== Mus musculus Alpha-sarcoglycan (Sgca) ==

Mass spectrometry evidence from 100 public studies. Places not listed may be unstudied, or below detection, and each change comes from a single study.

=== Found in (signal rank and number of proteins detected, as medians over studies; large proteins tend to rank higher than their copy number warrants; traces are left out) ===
* triceps brachii muscle  rank 320 of 2000 (1 study)
* gastrocnemius muscle  rank 450 of 3100 (6 studies, 160 to 620)
* right ventricle  rank 600 of 4800 (4 studies, 430 to 1000)
* left ventricle  rank 610 of 4700 (6 studies, 420 to 1200)
* soleus muscle  rank 640 of 4200 (7 studies, 560 to 1000)
* cardiomyocytes  rank 450 of 1800 (3 studies, 280 to 1200)
* heart infarct border zone  rank 640 of 2900 (1 study)
* heart  rank 700 of 3400 (35 studies, middle half 590 to 940)
* extensor digitorum longus muscle  rank 710 of 3400 (2 studies, 630 to 800)
* heart left ventricle  rank 730 of 3200 (6 studies, 480 to 1300)
* thoracic aorta  rank 1100 of 7900 (1 study)
* aortic root  rank 640 of 2400 (1 study)
* skeletal muscle  rank 740 of 3200 (16 studies, middle half 530 to 870)
* left atrium  rank 950 of 5300 (2 studies, 740 to 1200)
* muscle-tendon junction  rank 790 of 3400 (1 study)
* tibialis anterior muscle  rank 600 of 2000 (3 studies, 430 to 780)
* right atrium  rank 1000 of 5500 (2 studies, 930 to 1100)
* quadriceps muscle  rank 880 of 3100 (3 studies, 420 to 1300)
* skeletal muscle fibers  rank 610 of 1500 (3 studies, 240 to 760)
* rectus femoris muscle  rank 870 of 2700 (1 study)
* C2C12 myotubes  rank 1300 of 5300 (2 studies, 690 to 1900)
* flexor digitorum brevis muscle  rank 740 of 1700 (1 study)
* muscle  rank 1100 of 3500 (2 studies, 990 to 1300)
* aorta  rank 1400 of 4600 (2 studies, 1300 to 1400)
* diaphragm  rank 2000 of 6100 (1 study)
* tendon  rank 1600 of 3600 (1 study)
* superior mesenteric artery  rank 1300 of 2400 (1 study)
* muscle stem cells  rank 2600 of 5900 (2 studies, 1300 to 3900)
* lung  rank 4300 of 9700 (1 study)
* primary myoblasts  rank 3800 of 6000 (1 study)

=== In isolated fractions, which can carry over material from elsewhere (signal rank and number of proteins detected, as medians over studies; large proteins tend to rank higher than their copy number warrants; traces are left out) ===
* triceps brachii muscle, soluble fraction  rank 120 of 720 (1 study)
* heart, membranes  rank 470 of 3800 (2 studies, 430 to 510)
* skeletal muscle, soluble fraction  rank 560 of 3100 (1 study)
* skeletal muscle, insoluble fraction  rank 480 of 1800 (1 study)
* gastrocnemius muscle, soluble fraction  rank 850 of 4300 (1 study)
* heart left ventricle, soluble fraction  rank 1400 of 5500 (1 study)

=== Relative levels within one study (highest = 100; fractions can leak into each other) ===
* heart 100, skeletal muscle 30, lung 4

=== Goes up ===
* ERK inhibitor (24 h) vs DMSO, in primary myoblasts isolated from mouse gastrocnemius muscle and expanded in culture: 6× (n=3)
* homozygous R349P desmin knock-in vs wild type, type IIa fibers, in laser-microdissected type IIa fibers of soleus and tibialis anterior muscle from mice: 4.1× (n=3)

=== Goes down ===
* high-fat diet vs normal chow diet, in aorta arch of adult male Ldlr-/- mice: 2.5× (n=5)
* heterozygous Chchd10 mutant knock-in vs wild type, in heart tissue of mice: 1.4× (n=4)
* Pkp2 conditional knockout vs control, in right ventricle of mice: 1.5× (n=5)
* smooth muscle-specific LRP1 knockout vs wild type, in superior mesenteric artery of 14-week-old mice: quantified only in wild type (n=4)

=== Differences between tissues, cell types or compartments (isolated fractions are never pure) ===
* left atrium vs left ventricle, in heart tissue of mice: 2× higher (n=3)